Mus musculus Large ribosomal subunit protein eL31 (Rpl31) [P62900] (entries 1 to 274 of 548)

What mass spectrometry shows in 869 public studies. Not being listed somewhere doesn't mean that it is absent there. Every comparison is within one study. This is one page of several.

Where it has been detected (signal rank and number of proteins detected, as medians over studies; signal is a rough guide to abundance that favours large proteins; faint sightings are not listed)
- MEF cells | no. 37 of 5100 (1 study)
- BMA3.1A7 cells | no. 47 of 5500 (1 study)
- cardiac outflow tract | no. 68 of 6200 (1 study)
- Paneth cells (Mus musculus with Salmonella enterica) | no. 60 of 4600 (1 study)
- Pfa1 embryonic fibroblasts | no. 44 of 1900 (1 study)
- paw skin | no. 90 of 6900 (2 studies, 78 to 100)
- hematopoietic progenitor cells | no. 90 of 6600 (1 study)
- Pfa1 cells | no. 71 of 4100 (1 study)
- pancreas | no. 74 of 4000 (4 studies, 71 to 170)
- Paneth cells | no. 79 of 4600 (1 study)
- cancer-associated fibroblasts | no. 91 of 5500 (1 study)
- neuroblastoma tumor | no. 110 of 8200 (2 studies, 94 to 130)
- J774A.1 cells | no. 74 of 3200 (2 studies, 64 to 84)
- tenocytes | no. 100 of 6200 (1 study)
- IMG microglial cells | no. 130 of 7700 (2 studies, 54 to 200)
- leukemia stem cells | no. 110 of 6100 (2 studies, 99 to 130)
- calvarial osteoblasts | no. 100 of 4800 (1 study)
- Hoxb8 progenitor cells | no. 100 of 4800 (1 study)
- Hepa 1-6 cells | no. 120 of 6100 (2 studies, 34 to 210)
- somites | no. 150 of 7500 (1 study)
- posterior presomitic mesoderm | no. 150 of 7400 (1 study)
- pluripotent stem cells | no. 150 of 7000 (1 study)
- C2C12 cells | no. 140 of 6100 (2 studies, 95 to 180)
- BV-2 cells | no. 140 of 6000 (5 studies, 72 to 820)
- anterior presomitic mesoderm | no. 160 of 7500 (1 study)
- CGR8 cells | no. 140 of 6000 (1 study)
- Hoxb8-derived macrophages | no. 120 of 4300 (1 study)
- RAW264.7 cells | no. 130 of 4900 (5 studies, 72 to 210)
- embryonic fibroblasts | no. 130 of 4800 (26 studies, middle half 79 to 310)
- activated splenocytes | no. 130 of 5000 (1 study)
- pancreatic epithelial cells | no. 140 of 5400 (1 study)
- pancreatic cancer cells | no. 160 of 7100 (1 study)
- CD8+ T cells | no. 160 of 6500 (15 studies, middle half 96 to 220)
- activated T cells | no. 94 of 2300 (1 study)
- preCFU-E bone marrow progenitors | no. 130 of 4400 (1 study)
- thymus | no. 180 of 7800 (3 studies, 150 to 620)
- dorsal root ganglion | no. 180 of 7900 (3 studies, 78 to 670)
- embryonic stem cells | no. 140 of 4900 (26 studies, middle half 88 to 230)
- cultured microglia | no. 180 of 7000 (1 study)
- forebrain excitatory neurons | no. 160 of 4700 (1 study)
- muscle stem cells | no. 180 of 5900 (2 studies, 50 to 300)
- mast cells | no. 200 of 6600 (1 study)
- AML12 cells | no. 150 of 4100 (3 studies, 90 to 240)
- RAW264.7 cells (Mus musculus with Streptococcus suis) | no. 130 of 2800 (1 study)
- bone marrow inflammatory monocytes | no. 200 of 6700 (1 study)
- C2C12 myoblasts | no. 110 of 1700 (1 study)
- GT1-7 cells | no. 160 of 3700 (1 study)
- preMegE bone marrow progenitors | no. 180 of 4200 (1 study)
- LM3 cells | no. 210 of 5800 (1 study)
- colon (Mus musculus with Citrobacter rodentium) | no. 190 of 4700 (1 study)
- alveolar macrophages | no. 180 of 4000 (1 study)
- dentate gyrus granule cell layer | no. 170 of 3700 (1 study)
- CLU177 cells | no. 180 of 4100 (1 study)
- primary myoblasts | no. 200 of 5000 (2 studies, 140 to 270)
- immortalized bone marrow-derived macrophages | no. 200 of 4400 (5 studies, 67 to 450)
- bEnd.3 cells | no. 220 of 5300 (2 studies, 110 to 320)
- macrophages | no. 220 of 5500 (2 studies, 77 to 360)
- Neuro-2a cells | no. 220 of 5200 (4 studies, 170 to 250)
- bone marrow-derived macrophages (Mus musculus with Mycobacterium avium) | no. 140 of 2100 (1 study)
- γδT17 cells | no. 240 of 6100 (1 study)
- hippocampal CA pyramidal cell layer | no. 190 of 3800 (1 study)
- intestinal epithelial cells | no. 260 of 7300 (1 study)
- granulosa cells | no. 180 of 3200 (1 study)
- peritoneal macrophages | no. 260 of 6800 (1 study)
- CD4+ T cells | no. 250 of 6100 (9 studies, middle half 180 to 460)
- cytotoxic T cells | no. 260 of 6600 (5 studies, 170 to 280)
- head | no. 240 of 5800 (1 study)
- mIMCD-3 cells | no. 230 of 5100 (2 studies, 66 to 390)
- small intestine epithelium | no. 220 of 4200 (2 studies, 200 to 230)
- neocortex | no. 240 of 5100 (1 study)
- blood progenitor cells | no. 300 of 8300 (1 study)
- gastruloids | no. 240 of 5000 (1 study)
- immortalized macrophages | no. 200 of 3400 (2 studies, 50 to 350)
- bone marrow | no. 230 of 4400 (4 studies, 130 to 980)
- LSK hematopoietic stem and progenitor cells | no. 130 of 1500 (1 study)
- J774A.1 cells (Mus musculus with Mycobacterium smegmatis) | no. 68 of 390 (1 study)
- blastocyst | no. 220 of 4200 (5 studies, 91 to 310)
- peritoneal exudate cells | no. 240 of 4700 (1 study)
- mammary tumor cells | no. 190 of 2800 (2 studies, 64 to 310)
- spleen | no. 290 of 6300 (12 studies, middle half 180 to 610)
- stomach | no. 320 of 7700 (3 studies, 220 to 1500)
- spinal cord macrophages | no. 340 of 8400 (1 study)
- lineage-negative bone marrow cells | no. 240 of 4000 (1 study)
- RIL-175 cells | no. 170 of 1900 (1 study)
- NIH-3T3 cells | no. 240 of 4100 (10 studies, middle half 220 to 350)
- small cell lung cancer cells | no. 300 of 5700 (1 study)
- kidney glomerulus | no. 370 of 8800 (1 study)
- prostate | no. 220 of 3100 (2 studies, 190 to 250)
- pancreatic cancer organoids | no. 280 of 5100 (1 study)
- embryo | no. 300 of 5400 (2 studies, 200 to 400)
- back skin | no. 250 of 3600 (1 study)
- natural killer cells | no. 290 of 4600 (1 study)
- reticulocytes | no. 190 of 2000 (1 study)
- splenic red pulp macrophages | no. 340 of 6400 (1 study)
- EpH4 cells | no. 180 of 1800 (1 study)
- KP-1 cells | no. 260 of 3600 (1 study)
- primary neurons | no. 320 of 5000 (2 studies, 120 to 510)
- fetal liver HSPCs | no. 270 of 3800 (1 study)
- C2C12 myotubes | no. 270 of 3700 (4 studies, 11 to 450)
- retinal progenitor cells | no. 310 of 4700 (1 study)
- pancreatic islets | no. 340 of 5500 (7 studies, 150 to 690)
- preosteoclasts | no. 350 of 5600 (1 study)
- tail tendon | no. 230 of 2300 (1 study)
- intestinal organoids | no. 320 of 4600 (3 studies, 60 to 350)
- pelvis | no. 370 of 6100 (1 study)
- MPC3 cells | no. 240 of 2500 (1 study)
- ileum | no. 290 of 3600 (2 studies, 180 to 400)
- lens | no. 270 of 3100 (2 studies, 150 to 390)
- bone marrow monocytes | no. 310 of 4100 (1 study)
- MutuDC cells | no. 400 of 6400 (1 study)
- intestinal crypts | no. 300 of 3800 (2 studies, 70 to 540)
- naive CD8+ T cells | no. 340 of 4700 (2 studies, 290 to 390)
- abscess interface (Mus musculus with Staphylococcus aureus) | no. 240 of 2200 (1 study)
- marginal zone B cells | no. 350 of 4900 (1 study)
- splenic marginal zone B cells | no. 360 of 4900 (1 study)
- bone marrow pro/pre-B cells | no. 330 of 4200 (1 study)
- primary hepatocytes | no. 360 of 4900 (2 studies, 260 to 460)
- lung tumor-derived cells | no. 220 of 1800 (1 study)
- Hoxb8-derived neutrophils | no. 320 of 3900 (1 study)
- ileum (Mus musculus with Schistosoma mansoni) | no. 170 of 1100 (1 study)
- T-cell blasts | no. 330 of 4100 (1 study)
- spermatocytes | no. 430 of 7000 (1 study)
- reprogrammed hepatocytes | no. 320 of 3800 (1 study)
- cerebellum | no. 360 of 4500 (10 studies, middle half 280 to 620)
- T cells | no. 380 of 5100 (4 studies, 120 to 880)
- spermatogonia | no. 420 of 5900 (2 studies, 270 to 560)
- osteoclasts | no. 320 of 3400 (1 study)
- bone marrow-derived dendritic cells | no. 290 of 2900 (2 studies, 240 to 340)
- kidney abscess (Mus musculus with Staphylococcus aureus) | no. 250 of 2100 (1 study)
- blood basophils | no. 330 of 3700 (1 study)
- Ba/F3 cells | no. 390 of 4900 (3 studies, 330 to 510)
- calvaria | no. 370 of 4600 (1 study)
- CT26 cells | no. 260 of 2100 (1 study)
- cornea | no. 180 of 1000 (2 studies, 160 to 200)
- Y1 cells | no. 330 of 3400 (1 study)
- neural stem cells | no. 340 of 3600 (4 studies, 63 to 700)
- forearm bone | no. 450 of 6400 (1 study)
- jejunum | no. 390 of 4500 (4 studies, 100 to 800)
- Th2 cells | no. 490 of 7200 (2 studies, 340 to 630)
- activated B cells | no. 510 of 7800 (2 studies, 220 to 800)
- kidney medullary cells | no. 380 of 4200 (1 study)
- colon crypt stem cells | no. 230 of 1600 (1 study)
- induced regulatory T cells | no. 370 of 3800 (1 study)
- spleen B cells | no. 470 of 5900 (2 studies, 350 to 580)
- round spermatids | no. 480 of 6100 (2 studies, 230 to 730)
- bone marrow-derived macrophages | no. 410 of 4300 (12 studies, middle half 350 to 1100)
- cortical projection neurons | no. 240 of 1400 (1 study)
- glomerular endothelial cells | no. 400 of 4000 (1 study)
- morula | no. 310 of 2400 (4 studies, 170 to 800)
- small intestine | no. 490 of 6000 (2 studies, 290 to 680)
- sciatic nerve | no. 510 of 6400 (5 studies, 200 to 1300)
- distal colon | no. 490 of 6000 (1 study)
- skin | no. 330 of 2600 (4 studies, 200 to 1300)
- fibroblasts | no. 510 of 6400 (2 studies, 380 to 650)
- thoracic aorta | no. 580 of 7900 (1 study)
- bone marrow-derived dendritic cells (Mus musculus with Murine coronavirus) | no. 330 of 2600 (1 study)
- hippocampal neurons | no. 560 of 7300 (2 studies, 330 to 780)
- proximal colon | no. 500 of 5900 (1 study)
- glomerulus | no. 420 of 4200 (5 studies, 210 to 540)
- liver-recruited macrophages | no. 450 of 4600 (1 study)
- colon absorptive progenitor cells | no. 270 of 1600 (1 study)
- colon epithelium (Mus musculus with Citrobacter rodentium) | no. 530 of 6300 (1 study)
- kidney tubules | no. 520 of 6100 (2 studies, 480 to 560)
- liver | no. 460 of 4500 (94 studies, middle half 300 to 740)
- ovary | no. 570 of 6900 (2 studies, 320 to 820)
- olfactory bulb | no. 420 of 3600 (3 studies, 410 to 1700)
- neural progenitor cells | no. 340 of 2400 (3 studies, 80 to 350)
- KPK cells | no. 430 of 3700 (1 study)
- cecum | no. 460 of 4200 (1 study)
- microglia | no. 530 of 5600 (10 studies, middle half 360 to 870)
- AML cells | no. 530 of 5600 (1 study)
- brain endothelial cells | no. 480 of 4300 (5 studies, 320 to 640)
- colon | no. 430 of 3400 (11 studies, middle half 160 to 500)
- colon secretory progenitor cells | no. 250 of 1100 (1 study)
- intestine | no. 580 of 6000 (4 studies, 240 to 1400)
- forepaw | no. 440 of 3500 (1 study)
- cornea (Mus musculus with Homo sapiens) | no. 220 of 830 (1 study)
- testis | no. 560 of 5500 (8 studies, middle half 450 to 750)
- cortical neurons | no. 530 of 4900 (9 studies, middle half 290 to 1200)
- neural retina | no. 610 of 6200 (2 studies, 430 to 790)
- gonadal white adipocytes | no. 690 of 7600 (1 study)
- skin fibroblasts | no. 600 of 5400 (1 study)
- liver sinusoidal endothelial cells | no. 660 of 6500 (1 study)
- peritoneal mast cells | no. 560 of 4700 (1 study)
- kidney cortex | no. 340 of 1800 (1 study)
- naive CD4+ T cells | no. 480 of 3500 (4 studies, 280 to 690)
- mesangial cells | no. 480 of 3500 (1 study)
- adipose tissue | no. 680 of 6500 (1 study)
- pre-B cells | no. 460 of 3000 (2 studies, 250 to 680)
- cortical GFP-negative cells | no. 530 of 3900 (2 studies, 220 to 830)
- hepatocytes | no. 530 of 3900 (5 studies, 120 to 1400)
- intestinal crypt (Paneth cell-enriched) | no. 270 of 1000 (1 study)
- colonic mucus | no. 340 of 1500 (1 study)
- renal proximal tubule cells | no. 400 of 2000 (1 study)
- visceral adipose tissue | no. 710 of 6300 (2 studies, 460 to 950)
- embryonic cerebral cortex | no. 700 of 6200 (2 studies, 390 to 1000)
- brown adipose tissue | no. 570 of 4000 (10 studies, middle half 400 to 840)
- skeletal muscle fibers | no. 350 of 1500 (3 studies, 310 to 920)
- cecal submucosal edema | no. 420 of 2100 (1 study)
- humerus | no. 140 of 240 (1 study)
- lung | no. 650 of 5000 (21 studies, middle half 390 to 820)
- femur | no. 560 of 3700 (2 studies, 420 to 700)
- colon enterocytes | no. 360 of 1500 (1 study)
- type II pneumocytes | no. 370 of 1600 (1 study)
- retina | no. 620 of 4400 (13 studies, middle half 400 to 1100)
- lung tumor | no. 670 of 5000 (2 studies, 470 to 870)
- submandibular gland | no. 590 of 3900 (1 study)
- Th17 cells | no. 650 of 4600 (2 studies, 270 to 1000)
- oocytes | no. 510 of 2800 (6 studies, 180 to 1500)
- periodontal ligament | no. 220 of 500 (1 study)
- Hoxb8-FL cells | no. 500 of 2600 (1 study)
- lung adenocarcinoma cells | no. 730 of 5500 (1 study)
- pericytes | no. 700 of 5000 (1 study)
- orthotopic ovarian tumor | no. 300 of 930 (1 study)
- MII oocytes | no. 720 of 5200 (3 studies, 390 to 1800)
- brainstem | no. 710 of 5000 (2 studies, 360 to 1100)
- epididymal white adipose tissue | no. 700 of 4800 (5 studies, 300 to 1600)
- Renca cells | no. 310 of 920 (1 study)
- astrocytes | no. 850 of 6800 (2 studies, 160 to 1500)
- spinal cord stem cell cultures | no. 720 of 4900 (1 study)
- kidney (Mus musculus with Mouse kidney parvovirus) | no. 470 of 2100 (1 study)
- pancreatic beta cells | no. 540 of 2700 (2 studies, 400 to 680)
- intestinal villus | no. 340 of 1000 (1 study)
- embryo head | no. 920 of 7400 (1 study)
- colon tuft cells | no. 310 of 830 (1 study)
- soleus muscle | no. 730 of 4500 (6 studies, 330 to 1100)
- tibialis anterior muscle | no. 540 of 2500 (2 studies, 330 to 740)
- cardiac endothelial cells | no. 500 of 2100 (1 study)
- blood myeloid cells | no. 850 of 6000 (1 study)
- B16-F10 cells | no. 960 of 7400 (1 study)
- Purkinje cells | no. 570 of 2600 (1 study)
- heart left ventricle | no. 720 of 4200 (5 studies, 320 to 2000)
- 8-cell embryo | no. 550 of 2400 (3 studies, 250 to 640)
- kidney | no. 810 of 5100 (26 studies, middle half 570 to 1100)
- oocytes and preimplantation embryos | no. 580 of 2600 (1 study)
- back skin dermis | no. 500 of 1900 (1 study)
- iKras PDAC cells | no. 820 of 5100 (1 study)
- skeletal muscle | no. 650 of 3200 (15 studies, middle half 430 to 930)
- 4-cell embryo | no. 520 of 2000 (3 studies, 410 to 770)
- splenic CD4+ T cells | no. 480 of 1700 (1 study)
- N9 microglia | no. 930 of 6300 (1 study)
- gastrocnemius muscle | no. 680 of 3400 (5 studies, 610 to 960)
- ear dermis | no. 520 of 2000 (1 study)
- cultured hippocampal neurons | no. 790 of 4400 (1 study)
- hematopoietic stem cells | no. 460 of 1500 (3 studies, 410 to 730)
- frontal cortex | no. 780 of 4200 (3 studies, 440 to 2300)
- NSC-34 cells | no. 990 of 6300 (1 study)
- 3T3-L1 adipocytes | no. 680 of 3000 (1 study)
- trachea | no. 450 of 1300 (1 study)
- gastric epithelial cells | no. 840 of 4400 (1 study)
- muscle | no. 770 of 3500 (2 studies, 540 to 1000)
- activated CD4+ T cells | no. 890 of 4600 (2 studies, 730 to 1100)
- left ventricle | no. 900 of 4700 (6 studies, 500 to 1500)
- hepatoma cells | no. 1200 of 8600 (1 study)
- metaphase II oocytes | no. 540 of 1600 (1 study)
- motor cortex | no. 610 of 2100 (1 study)
- triceps brachii muscle | no. 610 of 2000 (1 study)
- bone marrow neutrophils | no. 860 of 4000 (3 studies, 300 to 1200)
- LLC cells | no. 1000 of 5500 (1 study)
- full-grown oocytes | no. 650 of 2200 (1 study)
- embryonic heart ventricle | no. 310 of 500 (1 study)
- colon epithelial cells | no. 970 of 4700 (5 studies, 260 to 2200)
- muscle-tendon junction | no. 820 of 3400 (1 study)
- hippocampus | no. 930 of 4300 (39 studies, middle half 730 to 1300)
- subcutaneous white adipose tissue | no. 1100 of 6100 (3 studies, 960 to 2800)
- hypothalamus | no. 970 of 4600 (8 studies, middle half 850 to 1100)
- prefrontal cortex | no. 1100 of 5600 (4 studies, 660 to 1800)
- TtT/GF cells | no. 630 of 2000 (1 study)
- right ventricle | no. 990 of 4800 (4 studies, 530 to 1500)
- quadriceps muscle | no. 800 of 3100 (3 studies, 790 to 920)
- spinal cord | no. 830 of 3300 (5 studies, 380 to 1300)
- subcutaneous adipose tissue | no. 1100 of 6200 (2 studies, 470 to 1800)
- B cells | no. 1100 of 6000 (3 studies, 640 to 2800)
- saliva | no. 760 of 2700 (1 study)